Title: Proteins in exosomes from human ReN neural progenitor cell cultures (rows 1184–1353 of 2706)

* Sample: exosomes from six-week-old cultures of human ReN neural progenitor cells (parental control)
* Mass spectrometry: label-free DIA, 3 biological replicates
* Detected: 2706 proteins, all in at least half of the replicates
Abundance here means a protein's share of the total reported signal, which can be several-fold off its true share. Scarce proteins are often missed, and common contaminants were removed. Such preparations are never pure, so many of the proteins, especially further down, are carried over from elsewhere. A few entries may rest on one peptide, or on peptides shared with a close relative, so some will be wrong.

1184. Nuclear receptor-binding protein (NRBP1); 29 ppm
1185. Malectin (MLEC); 29 ppm
1186. Ankyrin repeat domain-containing protein 30A (ANKRD30A); 29 ppm, seen in 2 of 3
1187. Transmembrane emp24 domain-containing protein 4 (TMED4); 29 ppm
1188. Translation initiation factor eIF2B subunit alpha (EIF2B1); 29 ppm
1189. U2 small nuclear ribonucleoprotein A' (SNRPA1); 29 ppm
1190. MYG1 exonuclease (MYG1); 29 ppm
1191. Rabankyrin-5 (ANKFY1); 29 ppm
1192. E3 UFM1-protein ligase 1 (UFL1); 29 ppm
1193. Golgi-resident adenosine 3',5'-bisphosphate 3'-phosphatase (BPNT2); 29 ppm
1194. Prenylcysteine oxidase 1 (PCYOX1); 29 ppm
1195. Ras-related protein Rab-21 (RAB21); 29 ppm
1196. Rab3 GTPase-activating protein catalytic subunit (RAB3GAP1); 29 ppm
1197. Dihydrolipoyllysine-residue succinyltransferase component of 2-oxoglutarate dehydrogenase complex, mitochondrial (DLST); 29 ppm
1198. Small ribosomal subunit protein eS12 (RPS12); 29 ppm
1199. Leucine-rich repeat-containing protein 4B (LRRC4B); 29 ppm
1200. CD109 antigen (CD109); 29 ppm
1201. 7-dehydrocholesterol reductase (DHCR7); 29 ppm
1202. Band 4.1-like protein 1 (EPB41L1); 29 ppm
1203. Nucleoporin SEH1 (SEH1L); 29 ppm
1204. Nuclear factor 1 B-type (NFIB/NFIA/NFIX); 29 ppm
1205. Dynein light chain Tctex-type 1 (DYNLT1); 29 ppm
1206. N(G),N(G)-dimethylarginine dimethylaminohydrolase 1 (DDAH1); 28 ppm
1207. Cell division cycle protein 23 homolog (CDC23); 28 ppm
1208. 3-hydroxy-3-methylglutaryl-coenzyme A reductase (HMGCR); 28 ppm
1209. ATP synthase F(0) complex subunit g, mitochondrial (ATP5MG); 28 ppm
1210. ENSEMBL:ENSBTAP00000016046 (Bos taurus) similar to fibulin-1 C isoform 1 (Y-FGCZCont00462); 28 ppm
1211. Phytanoyl-CoA hydroxylase-interacting protein-like (PHYHIPL); 28 ppm
1212. Transmembrane protein 43 (TMEM43); 28 ppm
1213. Gamma-glutamyl hydrolase (GGH); 28 ppm
1214. GMP synthase [glutamine-hydrolyzing] (GMPS); 28 ppm
1215. Microsomal triglyceride transfer protein large subunit (MTTP); 28 ppm
1216. Ran-specific GTPase-activating protein (RANBP1); 28 ppm
1217. N-acetyl-D-glucosamine kinase (NAGK); 28 ppm
1218. Retinoblastoma-binding protein 5 (RBBP5); 28 ppm
1219. Eukaryotic peptide chain release factor GTP-binding subunit ERF3A (GSPT1); 28 ppm
1220. Latent-transforming growth factor beta-binding protein 4 (LTBP4); 28 ppm
1221. Peroxisomal multifunctional enzyme type 2 (HSD17B4); 28 ppm
1222. Vacuolar protein sorting-associated protein 18 homolog (VPS18); 28 ppm
1223. Thimet oligopeptidase (THOP1); 28 ppm
1224. Apoptosis-inducing factor 1, mitochondrial (AIFM1); 28 ppm
1225. Catenin beta-1 (CTNNB1); 28 ppm
1226. Cytoskeleton-associated protein 5 (CKAP5); 28 ppm
1227. Large proline-rich protein BAG6 (BAG6); 28 ppm
1228. N-acetylglucosamine-6-sulfatase (GNS); 28 ppm
1229. Cytokine receptor-like factor 1 (CRLF1); 28 ppm
1230. NEDD8-conjugating enzyme Ubc12 (UBE2M); 28 ppm
1231. Lysosomal alpha-glucosidase (GAA); 28 ppm
1232. Nucleolar complex protein 3 homolog (NOC3L); 28 ppm
1233. Translocation protein SEC63 homolog (SEC63); 27 ppm
1234. Very-long-chain enoyl-CoA reductase (TECR); 27 ppm
1235. Annexin A11 (ANXA11); 27 ppm
1236. Ribonuclease P protein subunit p30 (RPP30); 27 ppm
1237. Delta(3,5)-Delta(2,4)-dienoyl-CoA isomerase, mitochondrial (ECH1); 27 ppm
1238. Myb-binding protein 1A (MYBBP1A); 27 ppm
1239. Secreted frizzled-related protein 1 (SFRP1); 27 ppm
1240. RNA-binding protein 25 (RBM25); 27 ppm
1241. Structural maintenance of chromosomes protein 1A (SMC1A); 27 ppm
1242. Procollagen-lysine,2-oxoglutarate 5-dioxygenase 1 (PLOD1); 27 ppm
1243. Serine protease 23 (PRSS23); 27 ppm
1244. SUMO-activating enzyme subunit 1 (SAE1); 27 ppm
1245. Protein NDRG2 (NDRG2); 27 ppm
1246. Transport and Golgi organization protein 1 homolog (MIA3); 27 ppm
1247. eIF5-mimic protein 1 (BZW2); 27 ppm
1248. Guanine nucleotide-binding protein G(I)/G(S)/G(O) subunit gamma-12 (GNG12); 27 ppm
1249. CD59 glycoprotein (CD59); 27 ppm
1250. Cytochrome b-c1 complex subunit Rieske, mitochondrial (UQCRFS1); 27 ppm
1251. Complement factor I (CFI); 27 ppm
1252. N-acetylneuraminate-9-phosphate synthase (NANS); 27 ppm
1253. Carbohydrate sulfotransferase 11 (CHST11); 27 ppm
1254. COP9 signalosome complex subunit 6 (COPS6); 27 ppm
1255. Glypican-4 (GPC4); 26 ppm
1256. Eukaryotic peptide chain release factor subunit 1 (ETF1); 26 ppm
1257. Tetraspanin-14 (TSPAN14); 26 ppm
1258. ADP-sugar pyrophosphatase (NUDT5); 26 ppm
1259. Protein tweety homolog 2 (TTYH2); 26 ppm
1260. Kelch domain-containing protein 4 (KLHDC4); 26 ppm
1261. Lamin-B1 (LMNB1); 26 ppm
1262. Leucine carboxyl methyltransferase 1 (LCMT1); 26 ppm
1263. Adenylate kinase isoenzyme 1 (AK1); 26 ppm
1264. Vacuolar protein sorting-associated protein 26B (VPS26B); 26 ppm
1265. DNA-directed RNA polymerase II subunit RPB3 (POLR2C); 26 ppm
1266. General transcription factor 3C polypeptide 3 (GTF3C3); 26 ppm
1267. Calpain-5 (CAPN5); 26 ppm
1268. E3 ubiquitin-protein ligase HECTD1 (HECTD1); 26 ppm
1269. Proline-, glutamic acid- and leucine-rich protein 1 (PELP1); 26 ppm
1270. Small acidic protein (SMAP); 26 ppm
1271. Inositol monophosphatase 1 (IMPA1); 26 ppm
1272. Anaphase-promoting complex subunit 7 (ANAPC7); 26 ppm
1273. Serine/threonine-protein phosphatase PP1-gamma catalytic subunit (PPP1CC/PPP1CA/PPP1CB); 26 ppm
1274. Gamma-interferon-inducible protein 16 (IFI16); 26 ppm
1275. UDP-glucose:glycoprotein glucosyltransferase 2 (UGGT2/UGGT1); 26 ppm
1276. Proline-rich protein 34 (PRR34); 26 ppm
1277. Peptidyl-prolyl cis-trans isomerase FKBP9 (FKBP9/FKBP10); 26 ppm
1278. Actin-binding protein WASF2 (WASF2); 26 ppm, seen in 2 of 3
1279. Peptidyl-prolyl cis-trans isomerase FKBP2 (FKBP2); 26 ppm
1280. DNA-directed RNA polymerase III subunit RPC1 (POLR3A/POLR1A); 26 ppm
1281. A2I7N1 TREMBL:A2I7N1 (Bos taurus) SERPINA3-5 (Y-FGCZCont00370); 26 ppm
1282. Prenylcysteine oxidase 1-like (PCYOX1L); 26 ppm
1283. Mitogen-activated protein kinase 3 (MAPK3/MAPK1); 26 ppm
1284. Peroxiredoxin-like 2A (PRXL2A); 26 ppm
1285. 26S proteasome non-ATPase regulatory subunit 5 (PSMD5); 25 ppm
1286. CTP synthase 2 (CTPS2); 25 ppm
1287. Heterogeneous nuclear ribonucleoprotein L-like (HNRNPLL); 25 ppm
1288. Junctional adhesion molecule B (JAM2); 25 ppm
1289. Signal peptidase complex subunit 3 (SPCS3); 25 ppm
1290. Mitochondrial-processing peptidase subunit alpha (PMPCA); 25 ppm
1291. Importin-8 (IPO8); 25 ppm
1292. Ribosome biogenesis protein BMS1 homolog (BMS1); 25 ppm
1293. Nuclear pore complex protein Nup85 (NUP85); 25 ppm
1294. Endoplasmic reticulum resident protein 44 (ERP44); 25 ppm
1295. Polypeptide N-acetylgalactosaminyltransferase 2 (GALNT2); 25 ppm
1296. Band 4.1-like protein 2 (EPB41L2); 25 ppm
1297. Ubiquitin carboxyl-terminal hydrolase 15 (USP15); 25 ppm
1298. Tetraspanin-9 (TSPAN9); 25 ppm
1299. High affinity copper uptake protein 1 (SLC31A1); 25 ppm
1300. Acyl-coenzyme A thioesterase 13 (ACOT13); 25 ppm
1301. Ribosome biogenesis protein WDR12 (WDR12); 25 ppm
1302. Histidine--tRNA ligase, cytoplasmic (HARS1); 25 ppm
1303. Rho guanine nucleotide exchange factor 6 (ARHGEF6); 25 ppm
1304. Glutathione S-transferase omega-1 (GSTO1); 25 ppm
1305. Monocarboxylate transporter 8 (SLC16A2); 25 ppm
1306. BRISC complex subunit Abraxas 2 (ABRAXAS2); 25 ppm
1307. Dual specificity mitogen-activated protein kinase kinase 2 (MAP2K2/MAP2K1); 25 ppm
1308. Out at first protein homolog (OAF); 25 ppm
1309. Kynurenine--oxoglutarate transaminase 3 (KYAT3); 25 ppm
1310. Zinc finger Ran-binding domain-containing protein 2 (ZRANB2); 25 ppm
1311. Importin subunit alpha-3 (KPNA4); 25 ppm
1312. L-fucose kinase (FCSK); 25 ppm
1313. Alpha-1,6-mannosylglycoprotein 6-beta-N-acetylglucosaminyltransferase A (MGAT5); 25 ppm
1314. V-type proton ATPase subunit S1 (ATP6AP1); 24 ppm
1315. Adenylosuccinate lyase (ADSL); 24 ppm
1316. Electrogenic sodium bicarbonate cotransporter 1 (SLC4A4); 24 ppm
1317. Peptidyl-prolyl cis-trans isomerase FKBP8 (FKBP8); 24 ppm
1318. Protein RER1 (RER1); 24 ppm
1319. Q3ZBS7 TREMBL:Q3ZBS7 (Bos taurus) Vitronectin (Y-FGCZCont00350); 24 ppm
1320. Protocadherin gamma-C3 (PCDHGC3); 24 ppm
1321. Sorting nexin-2 (SNX2/SNX1); 24 ppm
1322. Programmed cell death protein 4 (PDCD4); 24 ppm
1323. Ankyrin-2 (ANK2); 24 ppm
1324. Catenin delta-1 (CTNND1); 24 ppm
1325. Cartilage-associated protein (CRTAP); 24 ppm
1326. Collagen alpha-1(VI) chain (COL6A1); 24 ppm
1327. Sodium- and chloride-dependent creatine transporter 1 (SLC6A8); 24 ppm
1328. Pseudouridylate synthase 7 homolog (PUS7); 24 ppm
1329. Carbonic anhydrase 2 (CA2); 24 ppm
1330. High mobility group protein B3 (HMGB3); 24 ppm
1331. U3 small nucleolar ribonucleoprotein protein MPP10 (MPHOSPH10); 24 ppm
1332. N-alpha-acetyltransferase 10 (NAA10); 24 ppm
1333. Signal peptidase complex catalytic subunit SEC11A (SEC11A); 24 ppm
1334. Putative divalent cation/proton antiporter TMEM165 (TMEM165); 24 ppm
1335. Cleavage and polyadenylation specificity factor subunit 2 (CPSF2); 24 ppm
1336. Lysosomal acid lipase/cholesteryl ester hydrolase (LIPA); 24 ppm
1337. Coactosin-like protein (COTL1); 24 ppm
1338. Stearoyl-CoA desaturase 5 (SCD5); 24 ppm
1339. Ubiquitin-like FUBI-ribosomal protein eS30 fusion protein (FAU); 24 ppm
1340. Cathepsin F (CTSF); 24 ppm
1341. Protein canopy homolog 4 (CNPY4); 24 ppm
1342. Ephrin type-A receptor 3 (EPHA3); 24 ppm
1343. Prolyl 3-hydroxylase OGFOD1 (OGFOD1); 24 ppm
1344. GDP-fucose protein O-fucosyltransferase 2 (POFUT2); 24 ppm
1345. Phospholipase A-2-activating protein (PLAA); 24 ppm
1346. Cytosolic purine 5'-nucleotidase (NT5C2); 24 ppm
1347. Double-strand-break repair protein rad21 homolog (RAD21); 24 ppm
1348. Carbonic anhydrase 12 (CA12); 24 ppm
1349. DnaJ homolog subfamily B member 11 (DNAJB11); 24 ppm
1350. Beta-hexosaminidase subunit beta (HEXB); 24 ppm
1351. Sialate:O-sulfotransferase 1 (WSCD1); 24 ppm
1352. Prostaglandin E synthase 3 (PTGES3); 24 ppm
1353. Serine/arginine-rich splicing factor 3 (SRSF3); 24 ppm